# Homo sapiens Immunoglobulin kappa variable 1-6 (IGKV1-6)

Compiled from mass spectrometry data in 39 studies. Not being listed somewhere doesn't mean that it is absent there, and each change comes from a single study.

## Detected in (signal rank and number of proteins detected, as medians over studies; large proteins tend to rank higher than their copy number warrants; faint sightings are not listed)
- exhaled breath condensate	rank 97 of 270 (1 study)
- cord blood plasma	rank 86 of 150 (1 study)
- wound fluid	rank 200 of 750 (1 study)
- exhaled breath condensate (Homo sapiens with Mycobacterium tuberculosis)	rank 120 of 240 (1 study)
- cerebrospinal fluid	rank 220 of 750 (8 studies, middle half 140 to 320)
- articular cartilage	rank 210 of 490 (1 study)
- urine	rank 500 of 2300 (2 studies, 280 to 720)
- aqueous humor	rank 440 of 1500 (2 studies, 230 to 640)
- vitreous humor	rank 280 of 560 (1 study)
- sputum	rank 470 of 1500 (2 studies, 140 to 810)
- ovary	rank 580 of 2300 (1 study)
- tear fluid and conjunctival cells	rank 400 of 1100 (1 study)
- saliva	rank 400 of 970 (2 studies, 310 to 500)
- bronchoalveolar lavage fluid	rank 700 of 1400 (2 studies, 290 to 1100)
- semen	rank 840 of 1800 (1 study)
- right ventricle myocardium	rank 1500 of 2600 (1 study)
- mitral valve	rank 1600 of 3000 (1 study)
- appendix	rank 1400 of 2000 (1 study)
- ovarian tumor	rank 2900 of 8900 (1 study)
- left ventricle myocardium	rank 1600 of 2700 (1 study)
- placenta	rank 1700 of 2500 (1 study)
- breast	rank 2100 of 3500 (2 studies, 200 to 4000)
- right atrium	rank 2800 of 5200 (1 study)
- colon goblet cells	rank 3500 of 6800 (1 study)
- municipal wastewater influent (microbial community with Homo sapiens)	rank 4600 of 9000 (1 study)

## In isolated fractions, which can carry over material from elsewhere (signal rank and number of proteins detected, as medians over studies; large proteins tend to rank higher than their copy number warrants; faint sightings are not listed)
- wound fluid, peptide fraction (<30 kDa filtrate)	rank 210 of 840 (1 study)

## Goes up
- inflamed Crohn's disease vs non-IBD control [colon mucosa from surgical resections of humans]: 3.8× (n=8)
- Alzheimer's disease (Braak 4-6) vs non-demented controls (Braak 0-3) [frontal cortex tissue homogenates from human donors]: 1.5× (n=30)

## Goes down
- 7 days storage vs immediate processing, citrate tube [large extracellular vesicles isolated from blood plasma of healthy adults]: quantified only in Citrate 0 d (n=3)
- formalin-fixed paraffin-embedded vs fresh frozen preservation [WHO grade I meningioma tumour tissue from patients]: 1.5× (n=8)